**msps (Protein mini spindles), Drosophila melanogaster**

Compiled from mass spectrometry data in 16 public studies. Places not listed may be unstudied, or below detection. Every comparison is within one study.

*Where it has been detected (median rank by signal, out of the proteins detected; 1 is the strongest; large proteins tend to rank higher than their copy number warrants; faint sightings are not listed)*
- S2R+ cells  #82 of 4200 (1 study)
- preblastoderm embryo extract  #120 of 2500 (1 study)
- embryo  #310 of 1600 (1 study)
- testis  #1100 of 5700 (1 study)
- S2 cells  #610 of 1400 (1 study)
- S2 cells (Drosophila melanogaster with Cricket paralysis virus)  #630 of 1400 (1 study)
- prepupa  #1600 of 6900 (1 study)
- head  #1700 of 5800 (2 studies, 1300 to 2200)
- whole body  #2500 of 4900 (2 studies, 1000 to 4000)
- larva  #2600 of 5100 (2 studies, 2000 to 3200)

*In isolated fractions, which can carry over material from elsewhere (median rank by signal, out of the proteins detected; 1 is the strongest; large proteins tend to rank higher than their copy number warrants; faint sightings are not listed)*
- S2 cells, lipid droplets  #100 of 4100 (1 study)
- embryo, nucleus  #240 of 3600 (1 study)
- L2-4 cells, soluble nuclear extract  #560 of 3800 (1 study)
- L2-4 cells, chromatin  #840 of 3400 (1 study)
- Kc167 cells, nucleus  #890 of 3600 (1 study)
- L2-4 cells, cytoplasm  #920 of 3300 (1 study)

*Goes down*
- RNase A treatment vs untreated, both with nuclear stabilization — nuclear matrix isolated from nuclei of Drosophila melanogaster embryos — 4x (n=2)

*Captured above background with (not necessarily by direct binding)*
- MIM-Emerald pull-down vs yw control pull-down — anti-GFP pull-downs from salivary glands of third instar Drosophila melanogaster larvae — 3.5x (n=4)